## Whole-blood metabolite changes in healthy young men after exhaustive cycle exercise (dried blood spots, reversed-phase panel)

Healthy men aged 18 to 35 performed an incremental cycle ergometer test until exhaustion. Volumetric dried blood spots were taken at rest and one minute after the test. The samples were analysed with a targeted reversed-phase LC-MS panel quantified against isotope-labelled standards. N-lactoyl-phenylalanine is formed from lactate and phenylalanine and is known to accumulate in blood after intense exercise.

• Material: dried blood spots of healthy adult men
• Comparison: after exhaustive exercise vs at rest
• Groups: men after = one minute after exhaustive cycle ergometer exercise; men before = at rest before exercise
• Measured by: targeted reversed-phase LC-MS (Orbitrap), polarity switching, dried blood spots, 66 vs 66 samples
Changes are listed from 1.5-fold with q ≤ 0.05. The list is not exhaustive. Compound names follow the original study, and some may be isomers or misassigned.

Of 64 compounds compared, 2 were higher and 1 lower in “men after” than in “men before”.

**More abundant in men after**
Lactoyl phenylalanine: 2.2x, 63/66 agree, q=0.02; Succinic acid: 2x, 62/66 agree, q=0.0005.

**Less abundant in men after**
Fructose 1,6-bisphosphate: 1.8x, 54/66 agree, q=0.02.

N-lactoyl-phenylalanine and succinate both increase, the first tracking the lactate surge and the second reflecting release of a citric acid cycle intermediate from working muscle. Fructose 1,6-bisphosphate, a glycolytic intermediate held mainly inside red cells in whole blood, decreases.